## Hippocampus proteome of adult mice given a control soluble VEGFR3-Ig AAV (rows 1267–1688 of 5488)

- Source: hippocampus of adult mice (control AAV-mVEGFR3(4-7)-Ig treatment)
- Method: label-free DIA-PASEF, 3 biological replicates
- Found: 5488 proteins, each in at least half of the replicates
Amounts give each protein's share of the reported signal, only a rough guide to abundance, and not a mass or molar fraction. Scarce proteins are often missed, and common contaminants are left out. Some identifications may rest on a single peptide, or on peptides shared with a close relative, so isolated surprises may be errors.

Enoph1 (Enolase-phosphatase E1): 0.015%; Rpl8 (Large ribosomal subunit protein uL2): 0.015%; Psmd6 (26S proteasome non-ATPase regulatory subunit 6): 0.015%; Pi4ka (Phosphatidylinositol 4-kinase alpha): 0.015%; Nampt (Nicotinamide phosphoribosyltransferase): 0.015%; Pygm (Glycogen phosphorylase, muscle form): 0.015%; Prep (Prolyl endopeptidase): 0.015%; Gorasp2 (Golgi reassembly-stacking protein 2): 0.015%; Mtch1 (Mitochondrial carrier homolog 1): 0.015%; Prkcsh (Glucosidase 2 subunit beta): 0.015%; Grcc10 (Protein C10): 0.015%; Clmn (Calmin): 0.015%; Q91V76 (Ester hydrolase C11orf54 homolog): 0.015%; Rbm14 (RNA-binding protein 14): 0.015%; Msn (Moesin): 0.015%; Abhd12 (Lysophosphatidylserine lipase ABHD12): 0.015%; Prkca (Protein kinase C alpha type): 0.015%; Pdcd6 (Programmed cell death protein 6): 0.015%; Tpp2 (Tripeptidyl-peptidase 2): 0.015%; Adissp (Adipose-secreted signaling protein): 0.015%; Snx2 (Sorting nexin-2): 0.015%; Skt (Sickle tail protein): 0.015%; Rasal1 (RasGAP-activating-like protein 1): 0.015%; Gcdh (Glutaryl-CoA dehydrogenase, mitochondrial): 0.015%; Uggt1 (UDP-glucose:glycoprotein glucosyltransferase 1): 0.015%; Nlgn3 (Neuroligin-3): 0.015%; Cenpv (Centromere protein V): 0.015%; Hnrnpul2 (Heterogeneous nuclear ribonucleoprotein U-like protein 2): 0.015%.
Pfdn2 (Prefoldin subunit 2): 0.015%; Rdx (Radixin): 0.015%; Rpl15 (Large ribosomal subunit protein eL15): 0.015%; Cmpk2 (UMP-CMP kinase 2, mitochondrial): 0.015%; Ptprj (Receptor-type tyrosine-protein phosphatase eta): 0.015%; Aspa (Aspartoacylase): 0.015%; Sptb (Spectrin beta chain, erythrocytic): 0.015%; Scrn3 (Secernin-3): 0.015%; Pa2g4 (Proliferation-associated protein 2G4): 0.015%; Rnf14 (E3 ubiquitin-protein ligase RNF14): 0.015%; Akap5 (A-kinase anchor protein 5): 0.015%; Acsl6 (Long-chain-fatty-acid--CoA ligase 6): 0.015%; Sms (Spermine synthase): 0.015%; Eif2s1 (Eukaryotic translation initiation factor 2 subunit 1): 0.015%; Atg3 (Ubiquitin-like-conjugating enzyme ATG3): 0.015%; Rpl23 (Large ribosomal subunit protein uL14): 0.015%; Ndufa11 (NADH dehydrogenase [ubiquinone] 1 alpha subcomplex subunit 11): 0.015%; Ppm1a (Protein phosphatase 1A): 0.015%; Pdia4 (Protein disulfide-isomerase A4): 0.015%; Rpl34 (Large ribosomal subunit protein eL34): 0.015%; Apoa1 (Apolipoprotein A-I): 0.015%; Rbbp9 (Serine hydrolase RBBP9): 0.014%; Nudt21 (Cleavage and polyadenylation specificity factor subunit 5): 0.014%; Pls3 (Plastin-3): 0.014%; Dhrs4 (Dehydrogenase/reductase SDR family member 4): 0.014%; Psmd7 (26S proteasome non-ATPase regulatory subunit 7): 0.014%; Uso1 (General vesicular transport factor p115): 0.014%; Ckm (Creatine kinase M-type): 0.014%.
Chchd6 (MICOS complex subunit Mic25): 0.014%; Src (Proto-oncogene tyrosine-protein kinase Src): 0.014%; Ube2i (SUMO-conjugating enzyme UBC9): 0.014%; Rhot1 (Mitochondrial Rho GTPase 1): 0.014%; Ruvbl2 (RuvB-like 2): 0.014%; Klc4 (Kinesin light chain 4): 0.014%; Ryr2 (Ryanodine receptor 2): 0.014%; Dgkg (Diacylglycerol kinase gamma): 0.014%; Kcna2 (Potassium voltage-gated channel subfamily A member 2): 0.014%; Rims1 (Regulating synaptic membrane exocytosis protein 1): 0.014%; Dr1 (Protein Dr1): 0.014%; Pgls (6-phosphogluconolactonase): 0.014%; Akr7a2 (Aflatoxin B1 aldehyde reductase member 2): 0.014%; Pitpnm2 (Membrane-associated phosphatidylinositol transfer protein 2): 0.014%; Anp32b (Acidic leucine-rich nuclear phosphoprotein 32 family member B): 0.014%; Sipa1l1 (Signal-induced proliferation-associated 1-like protein 1): 0.014%; Farsa (Phenylalanine--tRNA ligase alpha subunit): 0.014%; Rabgap1l (Rab GTPase-activating protein 1-like): 0.014%; Tdrkh (Tudor and KH domain-containing protein): 0.014%; Cspg5 (Chondroitin sulfate proteoglycan 5): 0.014%; Mark2 (Serine/threonine-protein kinase MARK2): 0.014%; Iscu (Iron-sulfur cluster assembly enzyme ISCU): 0.014%; Rabl6 (Rab-like protein 6): 0.014%; Strn3 (Striatin-3): 0.014%; Rps11 (Small ribosomal subunit protein uS17): 0.014%; Thtpa (Thiamine-triphosphatase): 0.014%; Serbp1 (SERPINE1 mRNA-binding protein 1): 0.014%; Hgs (Hepatocyte growth factor-regulated tyrosine kinase substrate): 0.014%.
Smap2 (Stromal membrane-associated protein 2): 0.014%; Actbl2 (Beta-actin-like protein 2): 0.014%; Rps20 (Small ribosomal subunit protein uS10): 0.014%; Shisa6 (Protein shisa-6): 0.014%; Ethe1 (Persulfide dioxygenase ETHE1, mitochondrial): 0.014%; Bcas1 (Breast carcinoma-amplified sequence 1 homolog): 0.014%; Cds2 (Phosphatidate cytidylyltransferase 2): 0.014%; Ccsap (Centriole, cilia and spindle-associated protein): 0.014%; G6pd2/G6pdx (Glucose-6-phosphate 1-dehydrogenase 2): 0.014%; Ptgds (Prostaglandin-H2 D-isomerase): 0.014%; Shank3 (SH3 and multiple ankyrin repeat domains protein 3): 0.014%; Fubp1 (Far upstream element-binding protein 1): 0.014%; Ppif (Peptidyl-prolyl cis-trans isomerase F, mitochondrial): 0.014%; Czib (CXXC motif containing zinc binding protein): 0.014%; Srgap3 (SLIT-ROBO Rho GTPase-activating protein 3): 0.014%; Cops8 (COP9 signalosome complex subunit 8): 0.014%; Puf60 (Poly(U)-binding-splicing factor PUF60): 0.014%; Atad3a (ATPase family AAA domain-containing protein 3A): 0.014%; Ap3b2 (AP-3 complex subunit beta-2): 0.014%; Rab5a (Ras-related protein Rab-5A): 0.014%; Tbc1d24 (TBC1 domain family member 24): 0.014%; Snx1 (Sorting nexin-1): 0.014%; Kctd16 (BTB/POZ domain-containing protein KCTD16): 0.014%; Clic4 (Chloride intracellular channel protein 4): 0.014%; Acad9 (Complex I assembly factor ACAD9, mitochondrial): 0.014%; Erp44 (Endoplasmic reticulum resident protein 44): 0.014%; Coro7 (Coronin-7): 0.014%; Dclk2 (Serine/threonine-protein kinase DCLK2): 0.014%.
Aimp1 (Aminoacyl tRNA synthase complex-interacting multifunctional protein 1): 0.014%; Tdrp (Testis development-related protein): 0.014%; Svop (Synaptic vesicle 2-related protein): 0.014%; Enah (Protein enabled homolog): 0.014%; Chl1 (Neural cell adhesion molecule L1-like protein): 0.014%; Cmas (N-acylneuraminate cytidylyltransferase): 0.014%; Gdap1l1 (Ganglioside-induced differentiation-associated protein 1-like 1): 0.014%; G3bp2 (Ras GTPase-activating protein-binding protein 2): 0.014%; Dctn6 (Dynactin subunit 6): 0.014%; Gria4 (Glutamate receptor 4): 0.014%; Cops5 (COP9 signalosome complex subunit 5): 0.014%; Tsc22d1 (TSC22 domain family protein 1): 0.013%; Enpp6 (Glycerophosphocholine cholinephosphodiesterase ENPP6): 0.013%; Dctn4 (Dynactin subunit 4): 0.013%; Trmt112 (Multifunctional methyltransferase subunit TRM112-like protein): 0.013%; Sec14l2 (SEC14-like protein 2): 0.013%; Mpp1 (55 kDa erythrocyte membrane protein): 0.013%; Nudt2 (Bis(5'-nucleosyl)-tetraphosphatase [asymmetrical]): 0.013%; Dock10 (Dedicator of cytokinesis protein 10): 0.013%; Vars1 (Valine--tRNA ligase): 0.013%; Gmpr (GMP reductase 1): 0.013%; Syt2 (Synaptotagmin-2): 0.013%; Ndufaf3 (NADH dehydrogenase [ubiquinone] 1 alpha subcomplex assembly factor 3): 0.013%; Gpc1 (Glypican-1): 0.013%; Cpsf6 (Cleavage and polyadenylation specificity factor subunit 6): 0.013%; Gfm1 (Elongation factor G, mitochondrial): 0.013%; Ddb1 (DNA damage-binding protein 1): 0.013%; Syt3 (Synaptotagmin-3): 0.013%.
Gaa (Lysosomal alpha-glucosidase): 0.013%; H2bc21/H2bc26/H2bu2 (Histone H2B type 2-E): 0.013%; Plin3 (Perilipin-3): 0.013%; Sdhc (Succinate dehydrogenase cytochrome b560 subunit, mitochondrial): 0.013%; Vamp1 (Vesicle-associated membrane protein 1): 0.013%; Exog (Nuclease EXOG, mitochondrial): 0.013%; Psmd5 (26S proteasome non-ATPase regulatory subunit 5): 0.013%; Kcna1 (Potassium voltage-gated channel subfamily A member 1): 0.013%; Nrxn1 (Neurexin-1): 0.013%; Grm5 (Metabotropic glutamate receptor 5): 0.013%; Acadvl (Very long-chain specific acyl-CoA dehydrogenase, mitochondrial): 0.013%; Cul2 (Cullin-2): 0.013%; Hapln2 (Hyaluronan and proteoglycan link protein 2): 0.013%; Ppm1f (Protein phosphatase 1F): 0.013%; Clybl (Citramalyl-CoA lyase, mitochondrial): 0.013%; Eif3j1/Eif3j2 (Eukaryotic translation initiation factor 3 subunit J-A): 0.013%; Timm50 (Mitochondrial import inner membrane translocase subunit TIM50): 0.013%; Chgb (Secretogranin-1): 0.013%; Cnpy2 (Protein canopy homolog 2): 0.013%; Kif21a (Kinesin-like protein KIF21A): 0.013%; Pcnp (PEST proteolytic signal-containing nuclear protein): 0.013%; Macrod1 (ADP-ribose glycohydrolase MACROD1): 0.013%; Ptprd (Receptor-type tyrosine-protein phosphatase delta): 0.013%; Dnajb6/Dnajb2 (DnaJ homolog subfamily B member 6): 0.013%; Iqgap2 (Ras GTPase-activating-like protein IQGAP2): 0.013%; Gas7 (Growth arrest-specific protein 7): 0.013%; Gstm7 (Glutathione S-transferase Mu 7): 0.013%; Slc25a1 (Tricarboxylate transport protein, mitochondrial): 0.013%.
Epdr1 (Mammalian ependymin-related protein 1): 0.013%; Ak2 (Adenylate kinase 2, mitochondrial): 0.013%; Npm1 (Nucleophosmin): 0.013%; Osbp (Oxysterol-binding protein 1): 0.013%; Dnaja3 (DnaJ homolog subfamily A member 3, mitochondrial): 0.013%; Faah (Fatty-acid amide hydrolase 1): 0.013%; Stxbp5l (Syntaxin-binding protein 5-like): 0.013%; Gstz1 (Maleylacetoacetate isomerase): 0.013%; Agfg1 (Arf-GAP domain and FG repeat-containing protein 1): 0.013%; Ptprs (Receptor-type tyrosine-protein phosphatase S): 0.013%; Sik3 (Serine/threonine-protein kinase SIK3): 0.013%; Uqcrq (Cytochrome b-c1 complex subunit 8): 0.013%; Inpp4a (Inositol polyphosphate-4-phosphatase type I A): 0.013%; Psme1 (Proteasome activator complex subunit 1): 0.013%; Smu1 (WD40 repeat-containing protein SMU1): 0.013%; Txnrd1 (Thioredoxin reductase 1, cytoplasmic): 0.013%; Tbca (Tubulin-specific chaperone A): 0.013%; Plcl2 (Inactive phospholipase C-like protein 2): 0.013%; Rapgef2 (Rap guanine nucleotide exchange factor 2): 0.013%; Hdgfl3 (Hepatoma-derived growth factor-related protein 3): 0.013%; Lamb2 (Laminin subunit beta-2): 0.013%; Numb (Protein numb homolog): 0.013%; Rpl24 (Large ribosomal subunit protein eL24): 0.013%; Fkbp3 (Peptidyl-prolyl cis-trans isomerase FKBP3): 0.013%; Fabp7 (Fatty acid-binding protein, brain): 0.013%; Acsf2 (Medium-chain acyl-CoA ligase ACSF2, mitochondrial): 0.013%; Lrrc57 (Leucine-rich repeat-containing protein 57): 0.013%; Fah (Fumarylacetoacetase): 0.013%.
Asap1 (Arf-GAP with SH3 domain, ANK repeat and PH domain-containing protein 1): 0.013%; Ppp1r1a (Protein phosphatase 1 regulatory subunit 1A): 0.013%; Syne1 (Nesprin-1): 0.013%; Arhgef7 (Rho guanine nucleotide exchange factor 7): 0.013%; Rpl5 (Large ribosomal subunit protein uL18): 0.013%; Kiaa1549 (UPF0606 protein KIAA1549): 0.013%; Eprs1 (Bifunctional glutamate/proline--tRNA ligase): 0.013%; Fech (Ferrochelatase, mitochondrial): 0.013%; Snx6 (Sorting nexin-6): 0.013%; Pkia (cAMP-dependent protein kinase inhibitor alpha): 0.013%; Ube2o ((E3-independent) E2 ubiquitin-conjugating enzyme UBE2O): 0.013%; Rpl32 (Large ribosomal subunit protein eL32): 0.013%; Mlec (Malectin): 0.013%; Pmpca (Mitochondrial-processing peptidase subunit alpha): 0.013%; Mgll (Monoglyceride lipase): 0.013%; Rhoa (Transforming protein RhoA): 0.013%; Eif3a (Eukaryotic translation initiation factor 3 subunit A): 0.013%; Itsn1 (Intersectin-1): 0.013%; Ubfd1 (Ubiquitin domain-containing protein UBFD1): 0.013%; Btbd17 (BTB/POZ domain-containing protein 17): 0.013%; Capn2 (Calpain-2 catalytic subunit): 0.012%; Ap3d1 (AP-3 complex subunit delta-1): 0.012%; Gk (Glycerol kinase): 0.012%; Arhgap39 (Rho GTPase-activating protein 39): 0.012%; Ptpn11 (Tyrosine-protein phosphatase non-receptor type 11): 0.012%; Kpna3 (Importin subunit alpha-4): 0.012%; Coasy (Bifunctional coenzyme A synthase): 0.012%; Oga (Protein O-GlcNAcase): 0.012%.
Uba5 (Ubiquitin-like modifier-activating enzyme 5): 0.012%; Apmap (Adipocyte plasma membrane-associated protein): 0.012%; Tomm5 (Mitochondrial import receptor subunit TOM5 homolog): 0.012%; Mpst (3-mercaptopyruvate sulfurtransferase): 0.012%; Usp14 (Ubiquitin carboxyl-terminal hydrolase 14): 0.012%; Lrrc47 (Leucine-rich repeat-containing protein 47): 0.012%; Galk1 (Galactokinase): 0.012%; Rps25 (Small ribosomal subunit protein eS25): 0.012%; Tra2a (Transformer-2 protein homolog alpha): 0.012%; Rabggta (Geranylgeranyl transferase type-2 subunit alpha): 0.012%; Pdcd6ip (Programmed cell death 6-interacting protein): 0.012%; Copa (Coatomer subunit alpha): 0.012%; Prrt1 (Proline-rich transmembrane protein 1): 0.012%; Nucb1 (Nucleobindin-1): 0.012%; Adgrl1 (Adhesion G protein-coupled receptor L1): 0.012%; Sort1 (Sortilin): 0.012%; Abhd6 (Monoacylglycerol lipase ABHD6): 0.012%; Trappc3 (Trafficking protein particle complex subunit 3): 0.012%; Tomm22 (Mitochondrial import receptor subunit TOM22 homolog): 0.012%; Sh3gl1 (Endophilin-A2): 0.012%; Scamp3 (Secretory carrier-associated membrane protein 3): 0.012%; Aldh1a1 (Aldehyde dehydrogenase 1A1): 0.012%; Maob (Amine oxidase [flavin-containing] B): 0.012%; Blvra (Biliverdin reductase A): 0.012%; Ap3m2 (AP-3 complex subunit mu-2): 0.012%; Etf1 (Eukaryotic peptide chain release factor subunit 1): 0.012%; Tmx2 (Thioredoxin-related transmembrane protein 2): 0.012%; Aco1 (Cytoplasmic aconitate hydratase): 0.012%.
Epn2 (Epsin-2): 0.012%; Sf3b3 (Splicing factor 3B subunit 3): 0.012%; Scrg1 (Scrapie-responsive protein 1): 0.012%; Mtcl3 (Microtubule cross-linking factor 3): 0.012%; Eml2 (Echinoderm microtubule-associated protein-like 2): 0.012%; Actr1b (Beta-centractin): 0.012%; Lamtor3 (Ragulator complex protein LAMTOR3): 0.012%; Snrpg (Small nuclear ribonucleoprotein G): 0.012%; Svip (Small VCP/p97-interacting protein): 0.012%; Tsc22d3 (TSC22 domain family protein 3): 0.012%; Adam22 (Disintegrin and metalloproteinase domain-containing protein 22): 0.012%; Timm44 (Mitochondrial import inner membrane translocase subunit TIM44): 0.012%; Nln (Neurolysin, mitochondrial): 0.012%; Agap2 (Arf-GAP with GTPase, ANK repeat and PH domain-containing protein 2): 0.012%; Arpin (Arpin): 0.012%; Dnaja1 (DnaJ homolog subfamily A member 1): 0.012%; Myh9 (Myosin-9): 0.012%; Dynll1 (Dynein light chain 1, cytoplasmic): 0.012%; Abhd16a (Phosphatidylserine lipase ABHD16A): 0.012%; Opalin (Opalin): 0.012%; Rcn2 (Reticulocalbin-2): 0.012%; Lingo1 (Leucine-rich repeat and immunoglobulin-like domain-containing nogo receptor-interacting protein 1): 0.012%; Hsd17b12 (Very-long-chain 3-oxoacyl-CoA reductase): 0.012%; Dynlt3 (Dynein light chain Tctex-type 3): 0.012%; Camk4 (Calcium/calmodulin-dependent protein kinase type IV): 0.012%; Kif14/Stard9/Kif9 (Kinesin-like protein KIF14): 0.012%; Eif3f (Eukaryotic translation initiation factor 3 subunit F): 0.012%; Rpn2 (Dolichyl-diphosphooligosaccharide--protein glycosyltransferase subunit 2): 0.012%.
Sccpdh (Saccharopine dehydrogenase-like oxidoreductase): 0.012%; Eloc (Elongin-C): 0.012%; Gsk3a (Glycogen synthase kinase-3 alpha): 0.012%; Snx27 (Sorting nexin-27): 0.012%; Pef1 (Peflin): 0.012%; Ykt6 (Synaptobrevin homolog YKT6): 0.012%; Lysmd1 (LysM and putative peptidoglycan-binding domain-containing protein 1): 0.012%; Nit2 (Omega-amidase NIT2): 0.012%; Eif4a1 (Eukaryotic initiation factor 4A-I): 0.012%; Pfas (Phosphoribosylformylglycinamidine synthase): 0.012%; Myg1 (MYG1 exonuclease): 0.012%; Ddi2 (Protein DDI1 homolog 2): 0.012%; Pnpo (Pyridoxine-5'-phosphate oxidase): 0.012%; Usp15 (Ubiquitin carboxyl-terminal hydrolase 15): 0.012%; Mpc2 (Mitochondrial pyruvate carrier 2): 0.012%; Cdv3 (Protein CDV3): 0.012%; Eif2s2 (Eukaryotic translation initiation factor 2 subunit 2): 0.012%; Cacna2d3 (Voltage-dependent calcium channel subunit alpha-2/delta-3): 0.012%; Ociad2 (OCIA domain-containing protein 2): 0.012%; Cacybp (Calcyclin-binding protein): 0.012%; Banf1 (Barrier-to-autointegration factor): 0.012%; Bcl2l1 (Bcl-2-like protein 1): 0.012%; Nkiras1 (NF-kappa-B inhibitor-interacting Ras-like protein 1): 0.012%; Hcfc1 (Host cell factor 1): 0.012%; Myo18a (Unconventional myosin-XVIIIa): 0.012%; Mrps22 (Small ribosomal subunit protein mS22): 0.012%; Clasp1 (CLIP-associating protein 1): 0.012%; Idi1 (Isopentenyl-diphosphate Delta-isomerase 1): 0.012%.
Rab8b (Ras-related protein Rab-8B): 0.012%; mt-Nd3 (NADH-ubiquinone oxidoreductase chain 3): 0.012%; Aprt (Adenine phosphoribosyltransferase): 0.012%; Celf2 (CUGBP Elav-like family member 2): 0.012%; Crocc (Rootletin): 0.012%; Csde1 (Cold shock domain-containing protein E1): 0.012%; Eif3h (Eukaryotic translation initiation factor 3 subunit H): 0.012%; Pip4k2b (Phosphatidylinositol 5-phosphate 4-kinase type-2 beta): 0.011%; Syt7 (Synaptotagmin-7): 0.011%; Cyb5b (Cytochrome b5 type B): 0.011%; Pde2a (cGMP-dependent 3',5'-cyclic phosphodiesterase): 0.011%; Mpi (Mannose-6-phosphate isomerase): 0.011%; Snap29 (Synaptosomal-associated protein 29): 0.011%; Brox (BRO1 domain-containing protein BROX): 0.011%; Tjp2 (Tight junction protein 2): 0.011%; Cnksr2 (Connector enhancer of kinase suppressor of ras 2): 0.011%; Vps26a (Vacuolar protein sorting-associated protein 26A): 0.011%; Eif3c (Eukaryotic translation initiation factor 3 subunit C): 0.011%; Rab5b (Ras-related protein Rab-5B): 0.011%; Cuta (Protein CutA): 0.011%; Mtfp1 (Mitochondrial fission process protein 1): 0.011%; Ppp6c (Serine/threonine-protein phosphatase 6 catalytic subunit): 0.011%; Agpat1 (1-acyl-sn-glycerol-3-phosphate acyltransferase alpha): 0.011%; Ndufa3 (NADH dehydrogenase [ubiquinone] 1 alpha subcomplex subunit 3): 0.011%; Ubl4a (Ubiquitin-like protein 4A): 0.011%; Eif5 (Eukaryotic translation initiation factor 5): 0.011%; Cirbp (Cold-inducible RNA-binding protein): 0.011%; Apip (Methylthioribulose-1-phosphate dehydratase): 0.011%.
Exoc3 (Exocyst complex component 3): 0.011%; Snu13 (NHP2-like protein 1): 0.011%; Syt12 (Synaptotagmin-12): 0.011%; Dcps (m7GpppX diphosphatase): 0.011%; Ckap5 (Cytoskeleton-associated protein 5): 0.011%; Ppfia2 (Liprin-alpha-2): 0.011%; Sh3glb1 (Endophilin-B1): 0.011%; Srp9 (Signal recognition particle 9 kDa protein): 0.011%; Tmx4 (Thioredoxin-related transmembrane protein 4): 0.011%; Rbbp4 (Histone-binding protein RBBP4): 0.011%; Chmp3 (Charged multivesicular body protein 3): 0.011%; Atat1 (Alpha-tubulin N-acetyltransferase 1): 0.011%; Wdr13 (WD repeat-containing protein 13): 0.011%; Cbx3 (Chromobox protein homolog 3): 0.011%; Tpm4 (Tropomyosin alpha-4 chain): 0.011%; Sqstm1 (Sequestosome-1): 0.011%; Ube2v1 (Ubiquitin-conjugating enzyme E2 variant 1): 0.011%; Trim9 (E3 ubiquitin-protein ligase TRIM9): 0.011%; Mrps28 (Small ribosomal subunit protein bS1m): 0.011%; Rasgrf1 (Ras-specific guanine nucleotide-releasing factor 1): 0.011%; Dtymk (Thymidylate kinase): 0.011%; Rab3gap1 (Rab3 GTPase-activating protein catalytic subunit): 0.011%; Rbp1 (Retinol-binding protein 1): 0.011%; Pgrmc2 (Membrane-associated progesterone receptor component 2): 0.011%; Stub1 (E3 ubiquitin-protein ligase CHIP): 0.011%; Kars1 (Lysine--tRNA ligase): 0.011%; Astn1 (Astrotactin-1): 0.011%; Atp6v0c (V-type proton ATPase 16 kDa proteolipid subunit c): 0.011%.
Agfg2 (Arf-GAP domain and FG repeat-containing protein 2): 0.011%; Ccdc22 (Coiled-coil domain-containing protein 22): 0.011%; Cul3 (Cullin-3): 0.011%; Ist1 (IST1 homolog): 0.011%; Gdpd1 (Lysophospholipase D GDPD1): 0.011%; Mthfd1l (Monofunctional C1-tetrahydrofolate synthase, mitochondrial): 0.011%; Ehd1 (EH domain-containing protein 1): 0.011%; Pcbd2 (Pterin-4-alpha-carbinolamine dehydratase 2): 0.011%; Scn1b (Sodium channel regulatory subunit beta-1): 0.011%; Map2k2 (Dual specificity mitogen-activated protein kinase kinase 2): 0.011%; Pcdhga4 (Protocadherin gamma-A4): 0.011%; Hddc2 (5'-deoxynucleotidase HDDC2): 0.011%; Capns1 (Calpain small subunit 1): 0.011%; U2af2 (Splicing factor U2AF 65 kDa subunit): 0.011%; Mcts2/Mcts1 (Malignant T-cell-amplified sequence 2): 0.011%; Vps33b (Vacuolar protein sorting-associated protein 33B): 0.011%; Arhgef6 (Rho guanine nucleotide exchange factor 6): 0.011%; Nwd2 (NACHT and WD repeat domain-containing protein 2): 0.011%; Cyb5r1 (NADH-cytochrome b5 reductase 1): 0.011%; Snd1 (Staphylococcal nuclease domain-containing protein 1): 0.011%; Eif4a3 (Eukaryotic initiation factor 4A-III): 0.011%; Pitpnb (Phosphatidylinositol transfer protein beta isoform): 0.011%; Prepl (Prolyl endopeptidase-like): 0.011%; Ablim1 (Actin-binding LIM protein 1): 0.011%; Plch2 (1-phosphatidylinositol 4,5-bisphosphate phosphodiesterase eta-2): 0.011%; Acsbg1 (Long-chain-fatty-acid--CoA ligase ACSBG1): 0.011%; Epm2aip1 (EPM2A-interacting protein 1): 0.011%; Fbxl16 (F-box/LRR-repeat protein 16): 0.011%.
Lsm8 (U6 snRNA-associated Sm-like protein LSm8): 0.011%; Nudt9 (ADP-ribose pyrophosphatase, mitochondrial): 0.011%; D1Pas1/Ddx17/Ddx5/… (Putative ATP-dependent RNA helicase Pl10): 0.011%; Tars1 (Threonine--tRNA ligase 1, cytoplasmic): 0.011%; Map1s (Microtubule-associated protein 1S): 0.011%; Arsb (Arylsulfatase B): 0.011%; Rpl9 (Large ribosomal subunit protein uL6): 0.011%; Mdp1 (Magnesium-dependent phosphatase 1): 0.011%; Otud7b (OTU domain-containing protein 7B): 0.011%; Atxn10 (Ataxin-10): 0.011%; Aldh4a1 (Delta-1-pyrroline-5-carboxylate dehydrogenase, mitochondrial): 0.011%; Nbea (Neurobeachin): 0.011%; Gclm (Glutamate--cysteine ligase regulatory subunit): 0.011%; Pdk3 ([Pyruvate dehydrogenase (acetyl-transferring)] kinase isozyme 3, mitochondrial): 0.011%; Fam98b (Protein FAM98B): 0.011%; Cacnb4 (Voltage-dependent L-type calcium channel subunit beta-4): 0.011%; Rgs14 (Regulator of G-protein signaling 14): 0.011%; Fkbp1b (Peptidyl-prolyl cis-trans isomerase FKBP1B): 0.011%; Fhl2 (Four and a half LIM domains protein 2): 0.011%; Ppip5k1 (Inositol hexakisphosphate and diphosphoinositol-pentakisphosphate kinase 1): 0.011%; Fn3krp (Ketosamine-3-kinase): 0.011%; Cops3 (COP9 signalosome complex subunit 3): 0.011%; Usp7 (Ubiquitin carboxyl-terminal hydrolase 7): 0.011%; Sarnp (SAP domain-containing ribonucleoprotein): 0.011%; Tubg1/Tubg2 (Tubulin gamma-1 chain): 0.011%; Arhgap23 (Rho GTPase-activating protein 23): 0.011%; Nisch (Nischarin): 0.011%; Ppp2r2d (Serine/threonine-protein phosphatase 2A 55 kDa regulatory subunit B delta isoform): 0.011%.
Bola2 (BolA-like protein 2): 0.011%; Nedd4l (E3 ubiquitin-protein ligase NEDD4-like): 0.011%.